# Metabolites in spent medium of human oral keratinocytes grown in 15 ml cultures (LC-MS, negative mode)

Human oral keratinocytes were grown in three replicate cultures in T75 flasks in 15 ml of serum-free medium with a defined growth supplement and low calcium (0.06 mM), which keeps keratinocytes proliferating rather than differentiating. The medium was replaced every two days, and the spent medium was filtered and analysed around day 5, near confluence. The profile therefore mixes components of the fresh medium with compounds taken up or released by the cells over two days.

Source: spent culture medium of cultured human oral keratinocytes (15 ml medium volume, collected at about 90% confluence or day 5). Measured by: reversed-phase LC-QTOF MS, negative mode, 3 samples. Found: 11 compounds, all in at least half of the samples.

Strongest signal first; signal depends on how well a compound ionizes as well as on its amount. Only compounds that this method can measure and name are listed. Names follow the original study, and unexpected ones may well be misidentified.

* 4-Methyl-2-oxopentanoic acid
* Citric acid
* N-Acetylglutamic acid
* 5'-Methylthioadenosine
* Pyruvic acid
* Xanthine
* Uridine
* Hypoxanthine
* Indole-3-acetic acid
* Succinic acid
* N-Acetylgalactosamine

Among the leading compounds, 4-methyl-2-oxopentanoate is the keto acid made when cells transaminate leucine, and 5'-methylthioadenosine is a by-product of polyamine synthesis; both point to cellular release. Hypoxanthine, xanthine and uridine reflect purine and pyrimidine turnover. The three replicates are repeat cultures and need not come from different donors.